Plasmodium falciparum PF3D7_1365400 (Ubiquitin-activating enzyme)

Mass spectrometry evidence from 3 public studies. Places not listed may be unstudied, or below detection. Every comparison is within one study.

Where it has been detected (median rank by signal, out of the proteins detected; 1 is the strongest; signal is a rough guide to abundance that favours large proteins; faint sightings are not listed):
* gametocytes — rank 1100 of 4300 (1 study)
* cultured cells — rank 2200 of 3800 (2 studies, 2000 to 2500)
* asexual blood stage (Plasmodium falciparum with Homo sapiens) — rank 3000 of 5900 (1 study)

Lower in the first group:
* GD1 knockout vs wild type, day 5 [Plasmodium falciparum gametocytes in cultured human red blood cells]: 1.8x (n=5)
* DPL deletion vs wild type, day 9 [Plasmodium falciparum IGP2 gametocytes in cultured human red blood cells]: 1.7x (n=4)